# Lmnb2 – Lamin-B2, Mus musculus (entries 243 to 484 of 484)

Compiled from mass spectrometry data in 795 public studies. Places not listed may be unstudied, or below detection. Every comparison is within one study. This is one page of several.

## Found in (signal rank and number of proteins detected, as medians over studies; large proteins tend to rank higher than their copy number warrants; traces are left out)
- cornea [rank 600 of 1100 (1 study)]
- left ventricle [rank 1200 of 4700 (6 studies, 650 to 3100)]
- bone marrow-derived dendritic cells (Mus musculus with Murine coronavirus) [rank 910 of 2600 (1 study)]
- Th17 cells [rank 1200 of 4600 (2 studies, 780 to 1700)]
- sciatic nerve [rank 1400 of 5500 (6 studies, 1100 to 1800)]
- aortic arch [rank 810 of 1900 (2 studies, 460 to 1200)]
- cardiac endothelial cells [rank 850 of 2100 (1 study)]
- gastrocnemius muscle [rank 1000 of 3100 (6 studies, 700 to 1300)]
- intestinal smooth muscle [rank 580 of 960 (1 study)]
- oocytes [rank 1100 of 3600 (4 studies, 760 to 1600)]
- kidney cortex [rank 780 of 1700 (2 studies, 510 to 1000)]
- lung adenocarcinoma cells [rank 1400 of 5500 (1 study)]
- primary neurons [rank 1800 of 9200 (1 study)]
- Ba/F3 cells [rank 1300 of 4900 (3 studies, 990 to 1400)]
- BV-2 cells [rank 1500 of 6100 (4 studies, 1300 to 2300)]
- hippocampal graft (Homo sapiens with Mus musculus) [rank 1700 of 7600 (1 study)]
- lacrimal gland [rank 740 of 1500 (1 study)]
- full-grown oocytes [rank 1300 of 4200 (1 study)]
- right ventricle [rank 1400 of 4800 (4 studies, 900 to 3000)]
- MutuDC cells [rank 1600 of 6400 (1 study)]
- cancer-associated fibroblasts [rank 1500 of 5500 (1 study)]
- pulmonary artery smooth muscle cells [rank 940 of 2200 (1 study)]
- neural stem cells [rank 1200 of 3600 (4 studies, 580 to 2100)]
- medial forebrain bundle [rank 770 of 1500 (1 study)]
- monocytic MDSCs [rank 860 of 1900 (1 study)]
- spermatogonia [rank 1500 of 5900 (2 studies, 1300 to 1800)]
- spinal cord neural stem cells [rank 1500 of 5400 (1 study)]
- bone marrow-derived dendritic cells [rank 1100 of 2900 (2 studies, 840 to 1300)]
- LSK hematopoietic stem and progenitor cells [rank 790 of 1500 (1 study)]
- rectus femoris muscle [rank 1100 of 2700 (1 study)]
- bEnd.3 cells [rank 1500 of 5300 (2 studies, 1500 to 1600)]
- fetal liver HSPCs [rank 1300 of 3800 (1 study)]
- ventral mesencephalon [rank 820 of 1500 (1 study)]
- immortalized macrophages [rank 1300 of 3400 (2 studies, 1200 to 1400)]
- embryonic fibroblasts [rank 1500 of 4800 (24 studies, middle half 1100 to 1800)]
- suprachiasmatic nucleus [rank 850 of 1500 (1 study)]
- CLU177 cells [rank 1400 of 4100 (1 study)]
- ear dermis [rank 990 of 2000 (1 study)]
- pancreatic cancer cells [rank 1900 of 7100 (1 study)]
- mammary xenograft tumor (Homo sapiens with Mus musculus) [rank 2100 of 8100 (1 study)]
- peripheral nerve [rank 1200 of 2900 (1 study)]
- LM3 cells [rank 1700 of 5800 (1 study)]
- midbrain [rank 1600 of 5100 (1 study)]
- prostate [rank 1300 of 3100 (2 studies, 940 to 1600)]
- T-cell blasts [rank 1500 of 4100 (1 study)]
- caudate putamen [rank 900 of 1500 (1 study)]
- KPK cells [rank 1400 of 3700 (1 study)]
- KP-1 cells [rank 1400 of 3600 (1 study)]
- cortex [rank 1200 of 2500 (3 studies, 960 to 1400)]
- extensor digitorum longus muscle [rank 1400 of 3400 (2 studies, 1100 to 1700)]
- BMA3.1A7 cells [rank 1800 of 5500 (1 study)]
- Y1 cells [rank 1400 of 3400 (1 study)]
- nucleus accumbens [rank 1000 of 1700 (2 studies, 810 to 1200)]
- spinal cord [rank 1400 of 3400 (4 studies, 620 to 1500)]
- back skin dermis [rank 1100 of 1900 (1 study)]
- heart infarct border zone [rank 1300 of 2900 (1 study)]
- small cell lung cancer cells [rank 1900 of 5700 (1 study)]
- flexor digitorum brevis muscle [rank 1000 of 1700 (1 study)]
- γδT17 cells [rank 2000 of 6100 (1 study)]
- spermatocytes [rank 2100 of 7000 (1 study)]
- cortico-hippocampal neurons [rank 1600 of 4000 (1 study)]
- skin fibroblasts [rank 1900 of 5400 (1 study)]
- Hoxb8-derived neutrophils [rank 1600 of 3900 (1 study)]
- testis [rank 2000 of 5900 (7 studies, 220 to 3200)]
- embryo [rank 1900 of 5400 (2 studies, 980 to 2800)]
- cortical projection neurons [rank 990 of 1400 (1 study)]
- E0771 cells [rank 2000 of 6000 (1 study)]
- tenocytes [rank 2100 of 6200 (1 study)]
- medial prefrontal cortex [rank 1300 of 2400 (1 study)]
- Hoxb8 progenitor cells [rank 1900 of 4800 (1 study)]
- hippocampal neurons [rank 2400 of 7300 (2 studies, 2000 to 2700)]
- morula [rank 1900 of 4300 (2 studies, 1300 to 2500)]
- lymph node fibroblastic reticular cells [rank 1600 of 2800 (1 study)]
- blastocyst [rank 2000 of 4400 (3 studies, 1100 to 2300)]
- round spermatids [rank 2400 of 6100 (2 studies, 1600 to 3200)]
- pericytes [rank 2200 of 5000 (1 study)]
- Pfa1 cells [rank 2200 of 4100 (1 study)]
- AML12 cells [rank 2300 of 4100 (3 studies, 1000 to 2400)]
- granulosa cells [rank 2000 of 3200 (1 study)]
- late 1-cell embryo [rank 2600 of 5200 (2 studies, 2400 to 2900)]
- MII oocytes [rank 2700 of 5200 (2 studies, 2400 to 3000)]
- 3T3-L1 adipocytes [rank 2000 of 3000 (1 study)]
- late 2-cell embryo [rank 2700 of 5200 (2 studies)]
- calvarial osteoblasts [rank 2800 of 4800 (1 study)]

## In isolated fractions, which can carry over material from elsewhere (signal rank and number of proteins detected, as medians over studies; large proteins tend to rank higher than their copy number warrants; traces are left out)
- brain, pericentric heterochromatin [rank 4 of 2800 (1 study)]
- brain, nucleus [rank 9 of 1600 (2 studies, 6 to 12)]
- liver, pericentric heterochromatin [rank 13 of 2100 (1 study)]
- liver, nucleus [rank 16 of 2800 (1 study)]
- forebrain excitatory neurons, nucleus [rank 15 of 2100 (1 study)]
- pluripotent stem cells, chromatin [rank 54 of 5600 (1 study)]
- prostate dorsolateral lobe, extracellular matrix [rank 68 of 1200 (1 study)]
- C2C12 cells, nucleus [rank 180 of 5800 (1 study)]
- liver, decellularized extracellular matrix [rank 28 of 140 (1 study)]
- retina outer nuclear layer, outer nuclear layer [rank 140 of 3200 (1 study)]
- early differentiated embryonic stem cells, chromatin [rank 180 of 4200 (1 study)]
- spinal cord, insoluble fraction [rank 190 of 3800 (1 study)]
- primary hepatocytes, culture medium [rank 180 of 2900 (1 study)]
- kidney, nuclear extract [rank 320 of 7200 (1 study)]
- epiblast stem cells, chromatin [rank 250 of 4000 (1 study)]
- embryonic stem cells, nucleus [rank 280 of 4900 (2 studies, 95 to 460)]
- embryonic stem cells, chromatin [rank 240 of 3400 (6 studies, 140 to 540)]
- urinary bladder, integral membranes [rank 210 of 1800 (1 study)]
- liver, nuclear extract [rank 410 of 6500 (1 study)]
- brain microvessels, microvascular fragments [rank 500 of 9100 (1 study)]
- heart, membranes [rank 460 of 4900 (1 study)]
- lung, insoluble fraction [rank 310 of 2000 (1 study)]
- heart, decellularized extracellular matrix [rank 370 of 2600 (1 study)]
- cerebral cortex, synaptoneurosomes [rank 700 of 8600 (1 study)]
- retina photoreceptor segments, photoreceptor segments [rank 440 of 3000 (1 study)]
- lung, integral membranes [rank 380 of 2200 (1 study)]
- pancreas, soluble fraction [rank 520 of 4000 (1 study)]
- Engelbreth-Holm-Swarm sarcoma, extracellular matrix [rank 340 of 1600 (1 study)]
- lung, nuclear extract [rank 730 of 7400 (1 study)]
- brown adipose tissue, mitochondria [rank 580 of 4300 (1 study)]
- lung, soluble fraction [rank 390 of 1900 (1 study)]
- intestine, integral membranes [rank 400 of 1900 (1 study)]
- spleen, integral membranes [rank 490 of 2200 (1 study)]
- skeletal muscle, insoluble fraction [rank 460 of 1800 (1 study)]
- bone marrow-derived dendritic cells, phagosomes [rank 550 of 2300 (1 study)]
- bone marrow, membranes [rank 1100 of 8500 (1 study)]
- stem cells, chromatin [rank 780 of 4300 (1 study)]
- cortical cultures, culture medium [rank 610 of 2500 (1 study)]
- brain, synaptoneurosomes [rank 920 of 4300 (1 study)]
- tail tendon, soluble fraction [rank 740 of 2600 (1 study)]
- gonadal white adipocytes, culture medium [rank 1300 of 6900 (1 study)]
- bone marrow neutrophils, neutrophil extracellular traps (Mus musculus with SFTS virus) [rank 1000 of 4200 (1 study)]
- embryonic stem cells, mitotic chromosomes [rank 910 of 3100 (1 study)]
- heart left ventricle, soluble fraction [rank 1600 of 5500 (1 study)]
- small intestinal epithelial cells, membranes [rank 1800 of 6400 (1 study)]

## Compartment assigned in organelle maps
- nucleus [kidney, liver, RAW264.7 cells]

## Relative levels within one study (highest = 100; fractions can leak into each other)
- brain 100, kidney 64, liver 55
- lung 100, thymus 4, spleen 4
- blastocyst 100, MII oocytes 70, late 1-cell embryo 66, morula 64, down to 4-cell embryo 47
- microglia 100, cultured microglia 10, BV-2 cells 3
- cerebellum 100, cerebral cortex 49, hippocampus 49
- lung 100, subcutaneous white adipose tissue 99, liver 95, kidney 82, down to spleen 34
- fractions of neural stem cells: nucleus 100, whole 41, cytosol 6
- cerebellum 100, olfactory bulb 46, tectum 36, septum 34, down to frontal cortex 27

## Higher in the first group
- trametinib plus nintedanib (3 days) vs untreated [secreted proteins in concentrated culture supernatant of mouse 9091 pancreatic cancer cells]: quantified only in 9091 day 3 (n=3)
- trametinib plus nintedanib (7 days) vs untreated [secreted proteins in concentrated culture supernatant of mouse 9091 pancreatic cancer cells]: quantified only in 9091 day 7 (n=3)
- rapamycin vs no rapamycin, both with anti-IgM + anti-CD40 + IL-4 [primary B cells from mouse lymph nodes, activated in culture]: 1.9× (n=3)
- mTOR inhibitor (5 days) vs normal E4.5 [single pre-implantation mouse embryos]: 1.6× (n=4)
- aged vs postnatal day 25 [brain of mice]: 2.1× (n=3)
- CYLD-deficient vs wild-type, day 4 of reprogramming [mouse embryonic fibroblasts and early iPSC colonies during reprogramming with Yamanaka factors]: 1.6× (n=3)
- Lonp1 siRNA knockdown vs non-targeting siRNA, both in Clpp knockout cells [immortalized mouse embryonic fibroblasts]: 1.5× (n=3)
- Rbm20 P635L knock-in vs wild type [NP-40 soluble fraction of left ventricles of 14-17 week old mice]: 1.4× (n=6)
- Rbm20 R636Q knock-in vs wild type [NP-40 soluble fraction of left ventricles of 14-17 week old mice]: 1.3× (n=6)
- unilateral ureteral obstruction vs sham operation [kidney of adult mice]: 2.4× (n=5)
- postnatal day 30 vs postnatal day 1, wild type [whole lenses of postnatal day 30 C57BL/6J mice vs whole lenses of postnatal day 1 C57BL/6J mice]: 1.8× (n=3)
- 4F mini-oocytes (day 21) vs in vivo fully grown oocytes [oocyte-like cells (mini-oocytes) induced in culture from mouse embryonic stem cells vs fully grown oocytes collected from ovaries of mice]: 3.8× (n=3)
- 8F mini-oocytes (day 21) vs in vivo fully grown oocytes [oocyte-like cells (mini-oocytes) induced in culture from mouse embryonic stem cells vs fully grown oocytes collected from ovaries of mice]: 2.1× (n=3)
- round spermatids vs late diplotene spermatocytes [sorted male germ cells from mouse testis]: 1.7× (n=3)
- old vs young [back skin of mice]: 1.5× (n=4)
- 4 weeks vs 1 week of age [spleen of C57BL/6J mice]: 1.5× (n=10)
- R6/2 vs non-carrier, both with astrocyte-targeted ZFP [striatum of mice]: 2.6× (n=3)
- human aromatase overexpression (AROM+) vs wild type [testis of 11-month-old male mice]: 5.3× (n=3)

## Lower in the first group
- angiotensin II infusion vs saline [aorta segments of adult male Ldlr-/- mice]: 1.8× (n=48)
- LPS + IL-4 stimulation vs naive [primary B cells from mouse lymph nodes, activated in culture]: 2.6× (n=3)
- activated vs naive [primary B cells from mouse lymph nodes]: 1.9× (n=3)
- LPS and IL-4 (24 h) vs naive [CD19+ B cells sorted from lymph nodes of adult C57BL/6 mice]: 2.5× (n=3)
- anti-CD40 + IL-4 (40 h) vs naive [B cells purified from lymph nodes of adult C57BL/6 mice]: 3.8× (n=3)
- anti-IgM (40 h) vs naive [B cells purified from lymph nodes of adult C57BL/6 mice]: 3.3× (n=3)
- anti-IgM + anti-CD40 (40 h) vs naive [B cells purified from lymph nodes of adult C57BL/6 mice]: 4.3× (n=3)
- anti-IgM + anti-CD40 + IL-4 (40 h) vs naive [B cells purified from lymph nodes of adult C57BL/6 mice]: 5.2× (n=3)
- anti-IgM + IL-4 (40 h) vs naive [B cells purified from lymph nodes of adult C57BL/6 mice]: 5.2× (n=3)
- Compound 27 Elovl1 inhibitor (7 days) vs vehicle [membrane fraction of bone marrow cells from INR leukemic mice co-cultured with bone marrow endothelial cells]: 2.6× (n=3)
- leukemia with heterozygous mutant IL7R vs control pro/pre-B cells [sorted CD45-intermediate B220-intermediate IgM-negative pro- and pre-B cell precursors from bone marrow of mice]: 2.2× (n=3)
- germline Ucp1 knockout vs wild type [brown adipose tissue of adult mice]: 1.5× (n=8)
- high-fat diet vs normal chow diet [interscapular brown adipose tissue of mice]: 1.5× (n=4)
- 24 h starvation vs untreated [cultured Kras-driven mouse cancer cells (PMXS vector control line)]: 1.3× (n=3)
- CD3/CD28 stimulation for 48 h vs not stimulated, Foxk1 knockout [CD8+ T cells from wild-type mice]: 3.5× (n=4)
- DSS colitis day 10 vs healthy [decellularized extracellular matrix of colon from mice]: 1.7× (n=5)
- wild-type C. rodentium-attached cells (6 dpi) vs uninfected [EpCAM+ colonic epithelial cells sorted from distal colon of C57BL/6 mice]: 1.6× (n=3)
- CRM12 C. rodentium-attached cells (6 dpi) vs uninfected [EpCAM+ colonic epithelial cells sorted from distal colon of C57BL/6 mice]: 1.5× (n=3)
- ZNG1 mutant vs wild type, both with Beng50 [cultured mouse cells with mutant ZNG1 vs cultured mouse cells with wild-type ZNG1]: 1.5× (n=4)
- dTAG-V1 (24 h) vs DMSO [ZFP143-FKBP knock-in E14 mouse embryonic stem cells]: 2× (n=4)
- Elp3 knockout vs control, both with 50 nM rapamycin [mouse EPP2 pancreatic cancer cells with doxycycline-induced Cas9]: 1.5× (n=5)
- 48 h vs 0 h [mouse embryonic stem cell-derived gastruloids]: 1.6× (n=3)
- 72 h vs 0 h [mouse embryonic stem cell-derived gastruloids]: 1.6× (n=3)
- 96 h vs 0 h [mouse embryonic stem cell-derived gastruloids]: 1.7× (n=3)
- Ssbp1 knockout vs control [ultrapure mitochondria isolated from hearts of 17-week-old mice]: 2× (n=5)
- Pam3CSK4 (100 ng/mL, 6 h) vs untreated [immortalized bone-marrow-derived macrophages from mice]: 1.5× (n=3)
- transfected Kdo2-lipid A (1 ng/mL, 24 h) vs untreated [immortalized bone-marrow-derived macrophages from mice]: 1.7× (n=3)
- Pam3CSK4 priming then transfected Kdo2-lipid A vs untreated [immortalized bone-marrow-derived macrophages from mice]: 2.2× (n=3)
- Pam3CSK4 priming then transfected lipid IVa vs untreated [immortalized bone-marrow-derived macrophages from mice]: 1.6× (n=3)
- LPS (24 h) vs untreated [immortalized mouse macrophages (wild type)]: 1.5× (n=3)
- LPS (24 h) vs untreated, in MARCKS knockout cells [immortalized mouse macrophages with CRISPR MARCKS knockout]: 2× (n=3)
- wild-type Citrobacter rodentium infection vs uninfected [intestinal epithelial cells isolated from the colon of mice]: 1.4× (n=2)
- CCl4 vs olive oil control [liver of male C57BL/6 mice]: 1.4× (n=3)
- bleomycin vs saline, in Vcan heterozygous mice [lung tissue of mice]: 1.6× (n=3)
- 24 h activation with anti-CD3/CD28 vs resting, young mice [naive CD4+ T cells purified from spleens of mice]: 2.2× (n=3)
- postnatal day 15 vs day 10 [oocytes isolated from mouse ovaries]: 1.6× (n=6)
- beta-cell Atg7 knockout vs littermate control [islets of Langerhans from young adult mice]: 1.3× (n=3)
- activated (CD11a-positive) vs control (CD11a-negative) CD4+ T cells, in wild-type mice [flow-sorted splenic CD4+ T cells from Plasmodium chabaudi-infected mice at day 6 of infection]: 4.6× (n=3)
- activated (CD11a-positive) vs control (CD11a-negative) CD4+ T cells, in P2rx7 knockout mice [flow-sorted splenic CD4+ T cells from Plasmodium chabaudi-infected mice at day 6 of infection]: 4× (n=3)

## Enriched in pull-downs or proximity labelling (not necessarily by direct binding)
- EdU pulse-chase (2 h) vs DMSO control with 2 h chase [streptavidin pull-downs of EdU-labelled DNA-bound proteins from murine polyomavirus-infected C57 mouse embryonic fibroblasts]: 37× (n=5)
- anti-Yap IP vs IgG control IP [hearts of adult mice]: 4.1× (n=8)

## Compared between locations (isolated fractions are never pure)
- brain capillary fraction vs whole brain lysate [Mus musculus]: 2.3× higher (n=4)
- isolated brain endothelial cells vs full brain tissue [Mus musculus]: 11× higher (n=4)
- cerebellum vs frontal cortex [Mus musculus]: 3.6× higher (n=8)
- GFP-positive interneurons vs GFP-negative cells, both sham [Mus musculus]: 1.6× lower (n=6)
- dentate gyrus granule cells vs CA pyramidal cells [Mus musculus]: 2.3× higher (n=2)
- crypt region (Paneth cell-enriched) vs smooth muscle [laser-capture microdissected regions of mouse small intestine]: 1.7× higher (n=3)
- kidney vs brain [Mus musculus]: 1.6× lower (n=2)
- kidney vs brain [Mus musculus]: 1.4× lower (n=2)
- left atrium vs left ventricle [heart tissue of mice]: 1.7× higher (n=3)
- liver vs brain [Mus musculus]: 1.8× lower (n=2)
- liver vs brain [Mus musculus]: 1.5× lower (n=2)
- lung vs liver [Mus musculus membranes]: 8.1× higher (n=3)
- lung vs liver, ZT7 [Mus musculus nuclear extract]: 2.3× lower (n=3)
- nucleus vs whole cell input [mouse neural stem cells]: 2.3× higher (n=4)
- nucleus vs cytosol [mouse neural stem cells]: 16× higher (n=4)
- preCFU-E vs preMegE, both wild type [Mus musculus]: 1.6× lower (n=3)
- outer nuclear layer vs photoreceptor segments, in control mice [Mus musculus]: 3.3× higher (n=6)
- right atrium vs right ventricle [heart tissue of mice]: 1.9× higher (n=3)
- epithelial cell-enriched fraction vs whole jejunum tissue [Mus musculus]: 3.1× higher (n=9)
- TIS vs parental cell lysate [Mus musculus T-cell blasts]: 2.1× lower (n=3)
- exosomes vs parental cell lysate [Mus musculus T-cell blasts]: 1.8× lower (n=3)
- tendon vs central muscle [soleus muscle of mice, dissected into parts]: 1.9× higher (n=4)

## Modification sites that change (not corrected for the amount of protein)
- S15 phosphorylation (P21619): HBSS starvation (1 h) vs fed DMEM, in ULK1-re-expressing cells [ULK1/ULK2 double knockout mouse embryonic fibroblasts]: 1.9× lower (n=5)
- S15 phosphorylation (P21619): etoposide (0.5 µM, 4 h) vs untreated [mouse embryonic stem cells grown in SILAC medium]: 2.4× lower (n=2)
- S383 phosphorylation (P21619): pilocarpine-induced status epilepticus vs mock treatment, both 4 h after, diazepam given to both [hippocampus of adult male C57BL/6N mice]: 1.8× higher (n=4)
- S401 phosphorylation (P21619): insulin (100 nM, 10 min) vs no insulin, in antimycin A-treated cells [mouse 3T3-L1 adipocytes differentiated in culture]: 8.5× higher (n=4)
- S401 phosphorylation (P21619): dexamethasone vs untreated, both insulin-stimulated [mouse 3T3-L1 adipocytes differentiated in culture]: 8.3× higher (n=4)
- S403 phosphorylation (UID36806): 1 Gy X-rays vs unirradiated, 5 min after irradiation [mouse IB10 embryonic stem cells]: 1.7× lower (n=6)
- S408 phosphorylation (P21619): dexamethasone vs untreated, both unstimulated [mouse 3T3-L1 adipocytes differentiated in culture]: 11× higher (n=4)
- S408 phosphorylation (P21619): 4OHT induction of cRAF-ErT2 (2 h) vs non-induced, both with DMSO [Erk1-knockout, Erk2-null mouse embryonic stem cells expressing analogue-sensitive Erk2 Q103A and inducible cRAF-ErT2]: 1.5× lower (n=3)
- S427 phosphorylation (P21619): dexamethasone vs untreated, both insulin-stimulated [mouse 3T3-L1 adipocytes differentiated in culture]: 2× higher (n=4)
- S427 phosphorylation (P21619): dexamethasone vs untreated, both unstimulated [mouse 3T3-L1 adipocytes differentiated in culture]: 2.3× higher (n=4)
- S427 phosphorylation (P21619): MEK inhibitor vs DMSO [mouse Ba/F3 pro-B cells expressing JAK2 V617F]: 2.3× higher (n=4)
- S427 phosphorylation (P21619): HBSS starvation (1 h) vs fed DMEM, in ULK1-re-expressing cells [ULK1/ULK2 double knockout mouse embryonic fibroblasts]: 1.6× lower (n=5)
- S427 phosphorylation (P21619): long-acting glucagon analogue vs vehicle, chow diet [liver of mice]: 1.6× higher (n=4)
- S427 phosphorylation (P21619): 32 °C vs 37 °C, both in 350 mOsm/l medium [quiescent primary lung fibroblasts from mice, grown to confluence in culture]: 1.6× lower (n=2)
- S427 phosphorylation (P21619): day 3 vs day 1 after plating, wild-type Erk1 [mouse NIH3T3 cell clones stably expressing human Erk1]: 4.6× lower (n=3)
- S427 phosphorylation (P21619): day 3 vs day 1 after plating, Erk1 R84S [mouse NIH3T3 cell clones stably expressing human Erk1]: 2.8× lower (n=3)
- S526 phosphorylation (P21619): human ULK1 re-expression vs vector control, both starved in HBSS [ULK1/ULK2 double knockout mouse embryonic fibroblasts]: 9.6× higher (n=5)
- T12 and/or S15 phosphorylation (P21619): Ybx1 shRNA knockdown vs non-targeting shRNA [mouse Ba/F3 pro-B cells expressing JAK2 V617F]: 2.4× higher (n=4)
- T421 phosphorylation (P21619): insulin stimulation vs no insulin, both untreated [3T3-L1 adipocytes differentiated in culture from fibroblasts]: 5.2× higher (n=4)
- T421 phosphorylation (P21619): JAK2 V617F vs wild-type JAK2, both untreated [mouse Ba/F3 pro-B cells expressing JAK2]: quantified only in V617F untreated (n=4)
- T421 phosphorylation (P21619): 30 min of epiblast-like cell induction vs untreated [mouse embryonic stem cells (E14TG2a) differentiated towards epiblast-like cells]: quantified only in 30 min (n=4)
- T421 phosphorylation (P21619): pilocarpine-induced status epilepticus vs mock treatment, both 4 h after, diazepam given to both [hippocampus of adult male C57BL/6N mice]: 1.3× higher (n=4)
- T421 phosphorylation (P21619): norepinephrine (30 min) vs untreated [isolated pancreatic islets of mice]: 1.6× lower (n=3)